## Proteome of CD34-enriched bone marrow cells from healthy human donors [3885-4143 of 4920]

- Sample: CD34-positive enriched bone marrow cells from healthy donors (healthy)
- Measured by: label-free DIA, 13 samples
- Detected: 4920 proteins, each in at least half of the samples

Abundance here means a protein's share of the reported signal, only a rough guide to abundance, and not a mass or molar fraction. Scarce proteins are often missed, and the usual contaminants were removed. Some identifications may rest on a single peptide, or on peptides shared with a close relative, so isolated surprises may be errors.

| gene name | accession | description | amount (ppm) | seen in |
| --- | --- | --- | --- | --- |
| MDN1 | Q9NU22 | Midasin | 17 | 13/13 |
| AKAP8L | Q9ULX6 | A-kinase anchor protein 8-like | 17 | 13/13 |
| CDK5 | Q00535 | Cyclin-dependent kinase 5 | 17 | 13/13 |
| NSMCE4A | Q9NXX6 | Non-structural maintenance of chromosomes element 4 homolog A | 17 | 11/13 |
| GIGYF2 | Q6Y7W6 | GRB10-interacting GYF protein 2 | 17 | 13/13 |
| GEMIN6 | Q8WXD5 | Gem-associated protein 6 | 17 | 11/13 |
| SDF2 | Q99470 | Stromal cell-derived factor 2 | 17 | 12/13 |
| SRBD1 | Q8N5C6 | S1 RNA-binding domain-containing protein 1 | 17 | 9/13 |
| MMTAG2 | Q9BU76 | Multiple myeloma tumor-associated protein 2 | 17 | 13/13 |
| MOSPD2 | Q8NHP6 | Motile sperm domain-containing protein 2 | 17 | 10/13 |
| SLC37A4 | O43826 | Glucose-6-phosphate exchanger SLC37A4 | 17 | 9/13 |
| UBE2O | Q9C0C9 | (E3-independent) E2 ubiquitin-conjugating enzyme | 17 | 13/13 |
| DCAF1 | Q9Y4B6 | DDB1- and CUL4-associated factor 1 | 17 | 11/13 |
| RPUSD2 | Q8IZ73 | Pseudouridylate synthase RPUSD2 | 17 | 10/13 |
| HMG20B | Q9P0W2 | SWI/SNF-related matrix-associated actin-dependent regulator of chromatin subfamily E member 1-related | 17 | 10/13 |
| CLGN | O14967 | Calmegin | 17 | 13/13 |
| GOPC | Q9HD26 | Golgi-associated PDZ and coiled-coil motif-containing protein | 17 | 12/13 |
| CLASP2 | O75122 | CLIP-associating protein 2 | 17 | 13/13 |
| MAN1A1 | P33908 | Mannosyl-oligosaccharide 1,2-alpha-mannosidase IA | 17 | 9/13 |
| PPWD1 | Q96BP3 | Peptidylprolyl isomerase domain and WD repeat-containing protein 1 | 17 | 12/13 |
| SURF6 | O75683 | Surfeit locus protein 6 | 17 | 8/13 |
| CFAP298 | P57076 | Cilia- and flagella-associated protein 298 | 17 | 8/13 |
| PDHX | O00330 | Pyruvate dehydrogenase protein X component, mitochondrial | 17 | 12/13 |
| UBAP2 | Q5T6F2 | Ubiquitin-associated protein 2 | 17 | 13/13 |
| CHAF1B | Q13112 | Chromatin assembly factor 1 subunit B | 17 | 12/13 |
| ERCC2 | P18074 | General transcription and DNA repair factor IIH helicase subunit XPD | 17 | 12/13 |
| LRCH3 | Q96II8 | DISP complex protein LRCH3 | 17 | 13/13 |
| PRXL2A | Q9BRX8 | Peroxiredoxin-like 2A | 17 | 11/13 |
| METTL1 | Q9UBP6 | tRNA (guanine-N(7)-)-methyltransferase | 17 | 10/13 |
| GNPAT | O15228 | Dihydroxyacetone phosphate acyltransferase | 17 | 11/13 |
| STX6 | O43752 | Syntaxin-6 | 17 | 8/13 |
| ATP6V0A2 | Q9Y487 | V-type proton ATPase 116 kDa subunit a 2 | 17 | 12/13 |
| DTNBP1 | Q96EV8 | Dysbindin | 17 | 8/13 |
| NBEAL2 | Q6ZNJ1 | Neurobeachin-like protein 2 | 17 | 13/13 |
| SAMD9 | Q5K651 | Sterile alpha motif domain-containing protein 9 | 17 | 12/13 |
| ITCH | Q96J02 | E3 ubiquitin-protein ligase Itchy homolog | 16 | 13/13 |
| DNTTIP2 | Q5QJE6 | Deoxynucleotidyltransferase terminal-interacting protein 2 | 16 | 13/13 |
| INTS13 | Q9NVM9 | Integrator complex subunit 13 | 16 | 12/13 |
| DENND10 | Q8TCE6 | DENN domain-containing protein 10 | 16 | 13/13 |
| TRIM26 | Q12899 | Tripartite motif-containing protein 26 | 16 | 11/13 |
| ANKFY1 | Q9P2R3 | Rabankyrin-5 | 16 | 13/13 |
| CAMK1 | Q14012 | Calcium/calmodulin-dependent protein kinase type 1 | 16 | 10/13 |
| QPCTL | Q9NXS2 | Glutaminyl-peptide cyclotransferase-like protein | 16 | 9/13 |
| LCMT1 | Q9UIC8 | Leucine carboxyl methyltransferase 1 | 16 | 12/13 |
| RRP7A | Q9Y3A4 | Ribosomal RNA-processing protein 7 homolog A | 16 | 12/13 |
| PBXIP1 | Q96AQ6 | Pre-B-cell leukemia transcription factor-interacting protein 1 | 16 | 11/13 |
| TBC1D13 | Q9NVG8 | TBC1 domain family member 13 | 16 | 13/13 |
| ASRGL1 | Q7L266 | Isoaspartyl peptidase/L-asparaginase | 16 | 12/13 |
| POLR3A | O14802 | DNA-directed RNA polymerase III subunit RPC1 | 16 | 11/13 |
| TMEM87A | Q8NBN3 | Transmembrane protein 87A | 16 | 10/13 |
| DLG1 | Q12959 | Disks large homolog 1 | 16 | 11/13 |
| FGD3 | Q5JSP0 | FYVE, RhoGEF and PH domain-containing protein 3 | 16 | 13/13 |
| EEF1A2 | Q05639 | Elongation factor 1-alpha 2 | 16 | 11/13 |
| CYP20A1 | Q6UW02 | Cytochrome P450 20A1 | 16 | 10/13 |
| CHCHD2 | Q9Y6H1 | Coiled-coil-helix-coiled-coil-helix domain-containing protein 2 | 16 | 7/13 |
| AATF | Q9NY61 | Protein AATF | 16 | 12/13 |
| CYB561D2 | O14569 | Transmembrane reductase CYB561D2 | 16 | 13/13 |
| NIPBL | Q6KC79 | Nipped-B-like protein | 16 | 13/13 |
| MGAT1 | P26572 | Alpha-1,3-mannosyl-glycoprotein 2-beta-N-acetylglucosaminyltransferase | 16 | 11/13 |
| NGDN | Q8NEJ9 | Neuroguidin | 16 | 12/13 |
| ELP4 | Q96EB1 | Elongator complex protein 4 | 16 | 9/13 |
| PANK4 | Q9NVE7 | 4'-phosphopantetheine phosphatase | 16 | 11/13 |
| RBM15 | Q96T37 | RNA-binding protein 15 | 16 | 13/13 |
| LYRM7 | Q5U5X0 | Complex III assembly factor LYRM7 | 16 | 12/13 |
| HAAO | P46952 | 3-hydroxyanthranilate 3,4-dioxygenase | 16 | 11/13 |
| DCP1A | Q9NPI6 | mRNA-decapping enzyme 1A | 16 | 13/13 |
| IAH1 | Q2TAA2 | Isoamyl acetate-hydrolyzing esterase 1 homolog | 16 | 13/13 |
| TMEM160 | Q9NX00 | Transmembrane protein 160 | 16 | 7/13 |
| RRP8 | O43159 | Ribosomal RNA-processing protein 8 | 16 | 12/13 |
| ZNF787 | Q6DD87 | Zinc finger protein 787 | 16 | 13/13 |
| RPS6KB1 | P23443 | Ribosomal protein S6 kinase beta-1 | 16 | 10/13 |
| GNPNAT1 | Q96EK6 | Glucosamine 6-phosphate N-acetyltransferase | 16 | 10/13 |
| NFKB2 | Q00653 | Nuclear factor NF-kappa-B p100 subunit | 16 | 9/13 |
| ZC3H7A | Q8IWR0 | Zinc finger CCCH domain-containing protein 7A | 16 | 12/13 |
| NR2C2 | P49116 | Nuclear receptor subfamily 2 group C member 2 | 16 | 11/13 |
| FANCD2 | Q9BXW9 | Fanconi anemia group D2 protein | 16 | 13/13 |
| SPC25 | Q9HBM1 | Kinetochore protein Spc25 | 16 | 13/13 |
| BOD1L1 | Q8NFC6 | Biorientation of chromosomes in cell division protein 1-like 1 | 16 | 13/13 |
| POLR1A | O95602 | DNA-directed RNA polymerase I subunit RPA1 | 16 | 12/13 |
| EEF2K | O00418 | Eukaryotic elongation factor 2 kinase | 16 | 9/13 |
| GBP2 | P32456 | Guanylate-binding protein 2 | 16 | 10/13 |
| SCOC | Q9UIL1 | Short coiled-coil protein | 16 | 9/13 |
| CLCC1 | Q96S66 | Chloride channel CLIC-like protein 1 | 16 | 12/13 |
| HEATR1 | Q9H583 | HEAT repeat-containing protein 1 | 16 | 13/13 |
| KRI1 | Q8N9T8 | Protein KRI1 homolog | 16 | 13/13 |
| CARD9 | Q9H257 | Caspase recruitment domain-containing protein 9 | 16 | 13/13 |
| NUP188 | Q5SRE5 | Nucleoporin NUP188 | 16 | 13/13 |
| SEC24A | O95486 | Protein transport protein Sec24A | 16 | 13/13 |
| PIKFYVE | Q9Y2I7 | 1-phosphatidylinositol 3-phosphate 5-kinase | 16 | 10/13 |
| PRKACB | P22694 | cAMP-dependent protein kinase catalytic subunit beta | 16 | 10/13 |
| VAV3 | Q9UKW4 | Guanine nucleotide exchange factor VAV3 | 16 | 10/13 |
| NUFIP2 | Q7Z417 | FMR1-interacting protein NUFIP2 | 16 | 12/13 |
| ASAP1 | Q9ULH1 | Arf-GAP with SH3 domain, ANK repeat and PH domain-containing protein 1 | 16 | 13/13 |
| ZNF609 | O15014 | Zinc finger protein 609 | 16 | 8/13 |
| RSRC2 | Q7L4I2 | Arginine/serine-rich coiled-coil protein 2 | 16 | 8/13 |
| GFM2 | Q969S9 | Ribosome-releasing factor 2, mitochondrial | 16 | 12/13 |
| BRD7 | Q9NPI1 | Bromodomain-containing protein 7 | 16 | 11/13 |
| SBNO1 | A3KN83 | Protein strawberry notch homolog 1 | 16 | 13/13 |
| EP300 | Q09472 | Histone acetyltransferase p300 | 16 | 13/13 |
| HOOK3 | Q86VS8 | Protein Hook homolog 3 | 16 | 13/13 |
| NCEH1 | Q6PIU2 | Neutral cholesterol ester hydrolase 1 | 16 | 11/13 |
| RBM5 | P52756 | RNA-binding protein 5 | 16 | 11/13 |
| TBC1D22A | Q8WUA7 | TBC1 domain family member 22A | 16 | 11/13 |
| TTC27 | Q6P3X3 | Tetratricopeptide repeat protein 27 | 16 | 8/13 |
| ATPAF1 | Q5TC12 | ATP synthase mitochondrial F1 complex assembly factor 1 | 16 | 12/13 |
| TTC39C | Q8N584 | Tetratricopeptide repeat protein 39C | 16 | 11/13 |
| TWSG1 | Q9GZX9 | Twisted gastrulation protein homolog 1 | 16 | 10/13 |
| ZZEF1 | O43149 | Zinc finger ZZ-type and EF-hand domain-containing protein 1 | 16 | 11/13 |
| HDAC3 | O15379 | Histone deacetylase 3 | 16 | 13/13 |
| DOCK11 | Q5JSL3 | Dedicator of cytokinesis protein 11 | 16 | 13/13 |
| VPS45 | Q9NRW7 | Vacuolar protein sorting-associated protein 45 | 16 | 12/13 |
| NMNAT3 | Q96T66 | Nicotinamide/nicotinic acid mononucleotide adenylyltransferase 3 | 16 | 9/13 |
| STAU1 | O95793 | Double-stranded RNA-binding protein Staufen homolog 1 | 16 | 13/13 |
| NFATC2 | Q13469 | Nuclear factor of activated T-cells, cytoplasmic 2 | 16 | 8/13 |
| MBD1 | Q9UIS9 | Methyl-CpG-binding domain protein 1 | 16 | 9/13 |
| MRPS14 | O60783 | Small ribosomal subunit protein uS14m | 16 | 7/13 |
| COQ7 | Q99807 | NADPH-dependent 3-demethoxyubiquinone 3-hydroxylase, mitochondrial | 16 | 11/13 |
| ERAP2 | Q6P179 | Endoplasmic reticulum aminopeptidase 2 | 16 | 8/13 |
| CHMP7 | Q8WUX9 | Charged multivesicular body protein 7 | 16 | 13/13 |
| LMAN2L | Q9H0V9 | VIP36-like protein | 16 | 12/13 |
| SRPK1 | Q96SB4 | SRSF protein kinase 1 | 16 | 13/13 |
| SIRT2 | Q8IXJ6 | NAD-dependent protein deacetylase sirtuin-2 | 16 | 12/13 |
| EPB41L3 | Q9Y2J2 | Band 4.1-like protein 3 | 15 | 12/13 |
| GOLGA2 | Q08379 | Golgin subfamily A member 2 | 15 | 13/13 |
| LRWD1 | Q9UFC0 | Leucine-rich repeat and WD repeat-containing protein 1 | 15 | 13/13 |
| S100B | P04271 | Protein S100-B | 15 | 12/13 |
| TOR1AIP2 | Q8NFQ8 | Torsin-1A-interacting protein 2 | 15 | 12/13 |
| CYP51A1 | Q16850 | Lanosterol 14-alpha demethylase | 15 | 10/13 |
| GNAQ | P50148 | Guanine nucleotide-binding protein G(q) subunit alpha | 15 | 10/13 |
| TCF25 | Q9BQ70 | Ribosome quality control complex subunit TCF25 | 15 | 12/13 |
| BSDC1 | Q9NW68 | BSD domain-containing protein 1 | 15 | 13/13 |
| ZMAT2 | Q96NC0 | Zinc finger matrin-type protein 2 | 15 | 12/13 |
| IPO4 | Q8TEX9 | Importin-4 | 15 | 13/13 |
| LEMD3 | Q9Y2U8 | Inner nuclear membrane protein Man1 | 15 | 10/13 |
| CAMK2B | Q13554 | Calcium/calmodulin-dependent protein kinase type II subunit beta | 15 | 11/13 |
| PHKA2 | P46019 | Phosphorylase b kinase regulatory subunit alpha, liver isoform | 15 | 12/13 |
| PHF3 | Q92576 | PHD finger protein 3 | 15 | 13/13 |
| AGL | P35573 | Glycogen debranching enzyme | 15 | 13/13 |
| MYD88 | Q99836 | Myeloid differentiation primary response protein MyD88 | 15 | 13/13 |
| ALG9 | Q9H6U8 | Alpha-1,2-mannosyltransferase ALG9 | 15 | 13/13 |
| DHX29 | Q7Z478 | ATP-dependent RNA helicase DHX29 | 15 | 13/13 |
| UBE2H | P62256 | Ubiquitin-conjugating enzyme E2 H | 15 | 13/13 |
| AKT2 | P31751 | RAC-beta serine/threonine-protein kinase | 15 | 13/13 |
| RFC1 | P35251 | Replication factor C subunit 1 | 15 | 13/13 |
| DYM | Q7RTS9 | Dymeclin | 15 | 12/13 |
| TOR3A | Q9H497 | Torsin-3A | 15 | 13/13 |
| GSTT1 | P30711 | Glutathione S-transferase theta-1 | 15 | 10/13 |
| MNAT1 | P51948 | CDK-activating kinase assembly factor MAT1 | 15 | 7/13 |
| NCOR2 | Q9Y618 | Nuclear receptor corepressor 2 | 15 | 13/13 |
| SLC12A6 | Q9UHW9 | Solute carrier family 12 member 6 | 15 | 11/13 |
| RBM15B | Q8NDT2 | Putative RNA-binding protein 15B | 15 | 12/13 |
| MIPEP | Q99797 | Mitochondrial intermediate peptidase | 15 | 11/13 |
| NEDD1 | Q8NHV4 | Protein NEDD1 | 15 | 11/13 |
| KPNA2 | P52292 | Importin subunit alpha-1 | 15 | 11/13 |
| UHRF2 | Q96PU4 | E3 ubiquitin-protein ligase UHRF2 | 15 | 9/13 |
| NMNAT1 | Q9HAN9 | Nicotinamide/nicotinic acid mononucleotide adenylyltransferase 1 | 15 | 13/13 |
| PON2 | Q15165 | Serum paraoxonase/arylesterase 2 | 15 | 10/13 |
| IFITM3 | Q01628 | Interferon-induced transmembrane protein 3 | 15 | 13/13 |
| NVL | O15381 | Nuclear valosin-containing protein-like | 15 | 11/13 |
| F8A1 | P23610 | 40-kDa huntingtin-associated protein | 15 | 12/13 |
| CASC3 | O15234 | Protein CASC3 | 15 | 11/13 |
| MEPCE | Q7L2J0 | 7SK snRNA methylphosphate capping enzyme | 15 | 12/13 |
| SPAST | Q9UBP0 | Spastin | 15 | 8/13 |
| PSTPIP1 | O43586 | Proline-serine-threonine phosphatase-interacting protein 1 | 15 | 12/13 |
| RFX1 | P22670 | MHC class II regulatory factor RFX1 | 15 | 10/13 |
| TLK1 | Q9UKI8 | Serine/threonine-protein kinase tousled-like 1 | 15 | 9/13 |
| GBP4 | Q96PP9 | Guanylate-binding protein 4 | 15 | 12/13 |
| TMED8 | Q6PL24 | Protein TMED8 | 15 | 11/13 |
| SUGP1 | Q8IWZ8 | SURP and G-patch domain-containing protein 1 | 15 | 10/13 |
| GMIP | Q9P107 | GEM-interacting protein | 15 | 13/13 |
| SDCBP | O00560 | Syntenin-1 | 15 | 13/13 |
| PLK1 | P53350 | Serine/threonine-protein kinase PLK1 | 15 | 7/13 |
| SLC27A2 | O14975 | Long-chain fatty acid transport protein 2 | 15 | 9/13 |
| SEC24B | O95487 | Protein transport protein Sec24B | 15 | 13/13 |
| TRAPPC1 | Q9Y5R8 | Trafficking protein particle complex subunit 1 | 15 | 12/13 |
| WDR13 | Q9H1Z4 | WD repeat-containing protein 13 | 15 | 13/13 |
| ACOT8 | O14734 | Acyl-coenzyme A thioesterase 8 | 15 | 11/13 |
| DSN1 | Q9H410 | Kinetochore-associated protein DSN1 homolog | 15 | 13/13 |
| SQSTM1 | Q13501 | Sequestosome-1 | 15 | 13/13 |
| WDHD1 | O75717 | WD repeat and HMG-box DNA-binding protein 1 | 15 | 13/13 |
| SYAP1 | Q96A49 | Synapse-associated protein 1 | 15 | 9/13 |
| MRPL33 | O75394 | Large ribosomal subunit protein bL33m | 15 | 13/13 |
| PYCR1 | P32322 | Pyrroline-5-carboxylate reductase 1, mitochondrial | 15 | 12/13 |
| ENPP4 | Q9Y6X5 | Bis(5'-adenosyl)-triphosphatase ENPP4 | 15 | 13/13 |
| CPNE2 | Q96FN4 | Copine-2 | 15 | 13/13 |
| GTF2E2 | P29084 | Transcription initiation factor IIE subunit beta | 15 | 10/13 |
| ANKS1A | Q92625 | Ankyrin repeat and SAM domain-containing protein 1A | 15 | 9/13 |
| VIRMA | Q69YN4 | Protein virilizer homolog | 15 | 13/13 |
| NMD3 | Q96D46 | 60S ribosomal export protein NMD3 | 15 | 11/13 |
| KLC4 | Q9NSK0 | Kinesin light chain 4 | 15 | 9/13 |
| HTT | P42858 | Huntingtin | 15 | 13/13 |
| DNMT3A | Q9Y6K1 | DNA (cytosine-5)-methyltransferase 3A | 15 | 11/13 |
| CLU | P10909 | Clusterin | 15 | 8/13 |
| TRAPPC11 | Q7Z392 | Trafficking protein particle complex subunit 11 | 15 | 11/13 |
| IVNS1ABP | Q9Y6Y0 | Influenza virus NS1A-binding protein | 15 | 7/13 |
| TAF12 | Q16514 | Transcription initiation factor TFIID subunit 12 | 15 | 7/13 |
| NOM1 | Q5C9Z4 | Nucleolar MIF4G domain-containing protein 1 | 15 | 13/13 |
| PEX14 | O75381 | Peroxisomal membrane protein PEX14 | 15 | 13/13 |
| ARAF | P10398 | Serine/threonine-protein kinase A-Raf | 15 | 11/13 |
| TFB1M | Q8WVM0 | Dimethyladenosine transferase 1, mitochondrial | 15 | 12/13 |
| AKR1C2 | P52895 | Aldo-keto reductase family 1 member C2 | 15 | 10/13 |
| COMP | P49747 | Cartilage oligomeric matrix protein | 15 | 11/13 |
| SCAF1 | Q9H7N4 | Splicing factor, arginine/serine-rich 19 | 14 | 13/13 |
| CDK7 | P50613 | Cyclin-dependent kinase 7 | 14 | 8/13 |
| CRYBG1 | Q9Y4K1 | Beta/gamma crystallin domain-containing protein 1 | 14 | 12/13 |
| BIN1 | O00499 | Myc box-dependent-interacting protein 1 | 14 | 10/13 |
| FAM210A | Q96ND0 | Protein FAM210A | 14 | 11/13 |
| C8orf82 | Q6P1X6 | UPF0598 protein C8orf82 | 14 | 10/13 |
| HECTD3 | Q5T447 | E3 ubiquitin-protein ligase HECTD3 | 14 | 12/13 |
| MAN2A1 | Q16706 | Alpha-mannosidase 2 | 14 | 10/13 |
| THNSL1 | Q8IYQ7 | Threonine synthase-like 1 | 14 | 11/13 |
| RNF113A | O15541 | E3 ubiquitin-protein ligase RNF113A | 14 | 11/13 |
| H7C417 | H7C417 | CRAL-TRIO domain-containing protein | 14 | 10/13 |
| C8orf33 | Q9H7E9 | UPF0488 protein C8orf33 | 14 | 11/13 |
| PDPR | Q8NCN5 | Pyruvate dehydrogenase phosphatase regulatory subunit, mitochondrial | 14 | 10/13 |
| BPTF | Q12830 | Nucleosome-remodeling factor subunit BPTF | 14 | 12/13 |
| GRK6 | P43250 | G protein-coupled receptor kinase 6 | 14 | 13/13 |
| RMND1 | Q9NWS8 | Required for meiotic nuclear division protein 1 homolog | 14 | 13/13 |
| TRIP12 | Q14669 | E3 ubiquitin-protein ligase TRIP12 | 14 | 13/13 |
| PSEN1 | P49768 | Presenilin-1 | 14 | 8/13 |
| DHX16 | O60231 | Pre-mRNA-splicing factor ATP-dependent RNA helicase DHX16 | 14 | 13/13 |
| SPTA1 | P02549 | Spectrin alpha chain, erythrocytic 1 | 14 | 13/13 |
| TLN2 | Q9Y4G6 | Talin-2 | 14 | 11/13 |
| GSPT2 | Q8IYD1 | Eukaryotic peptide chain release factor GTP-binding subunit ERF3B | 14 | 10/13 |
| CHD1 | O14646 | Chromodomain-helicase-DNA-binding protein 1 | 14 | 12/13 |
| RSBN1L | Q6PCB5 | Lysine-specific demethylase RSBN1L | 14 | 7/13 |
| DSCC1 | Q9BVC3 | Sister chromatid cohesion protein DCC1 | 14 | 9/13 |
| CD109 | Q6YHK3 | CD109 antigen | 14 | 13/13 |
| SETMAR | Q53H47 | Histone-lysine N-methyltransferase SETMAR | 14 | 8/13 |
| RCL1 | Q9Y2P8 | RNA 3'-terminal phosphate cyclase-like protein | 14 | 10/13 |
| SLC2A3 | P11169 | Solute carrier family 2, facilitated glucose transporter member 3 | 14 | 12/13 |
| RFLNB | Q8N5W9 | Refilin-B | 14 | 8/13 |
| SMARCAD1 | Q9H4L7 | SWI/SNF-related matrix-associated actin-dependent regulator of chromatin subfamily A containing DEAD/H box 1 | 14 | 11/13 |
| NAT1 | P18440 | Arylamine N-acetyltransferase 1 | 14 | 11/13 |
| POLA2 | Q14181 | DNA polymerase alpha subunit B | 14 | 13/13 |
| INTS4 | Q96HW7 | Integrator complex subunit 4 | 14 | 13/13 |
| KDELR2 | P33947 | ER lumen protein-retaining receptor 2 | 14 | 13/13 |
| UBE4B | O95155 | Ubiquitin conjugation factor E4 B | 14 | 13/13 |
| ATXN2 | Q99700 | Ataxin-2 | 14 | 12/13 |
| SNX9 | Q9Y5X1 | Sorting nexin-9 | 14 | 12/13 |
| COG2 | Q14746 | Conserved oligomeric Golgi complex subunit 2 | 14 | 13/13 |
| CXXC1 | Q9P0U4 | CXXC-type zinc finger protein 1 | 14 | 10/13 |
| FAM20B | O75063 | Glycosaminoglycan xylosylkinase | 14 | 12/13 |
| CENPC | Q03188 | Centromere protein C | 14 | 12/13 |
| GSE1 | Q14687 | Genetic suppressor element 1 | 14 | 10/13 |
| PCID2 | Q5JVF3 | PCI domain-containing protein 2 | 14 | 11/13 |
| PPP4R3A | Q6IN85 | Serine/threonine-protein phosphatase 4 regulatory subunit 3A | 14 | 10/13 |
| HEATR5B | Q9P2D3 | HEAT repeat-containing protein 5B | 14 | 13/13 |
| IGHM | P01871 | Immunoglobulin heavy constant mu | 14 | 10/13 |
| ARMCX3 | Q9UH62 | Armadillo repeat-containing X-linked protein 3 | 14 | 8/13 |
| PRMT6 | Q96LA8 | Protein arginine N-methyltransferase 6 | 14 | 9/13 |
| VARS2 | Q5ST30 | Valine--tRNA ligase, mitochondrial | 14 | 13/13 |
| PI4K2A | Q9BTU6 | Phosphatidylinositol 4-kinase type 2-alpha | 14 | 9/13 |
| WDR89 | Q96FK6 | WD repeat-containing protein 89 | 14 | 13/13 |
| UTP15 | Q8TED0 | U3 small nucleolar RNA-associated protein 15 homolog | 14 | 13/13 |
| UTP11 | Q9Y3A2 | Probable U3 small nucleolar RNA-associated protein 11 | 14 | 13/13 |
| TIMELESS | Q9UNS1 | Protein timeless homolog | 14 | 10/13 |
| SMC6 | Q96SB8 | Structural maintenance of chromosomes protein 6 | 14 | 12/13 |
| NSMCE3 | Q96MG7 | Non-structural maintenance of chromosomes element 3 homolog | 14 | 10/13 |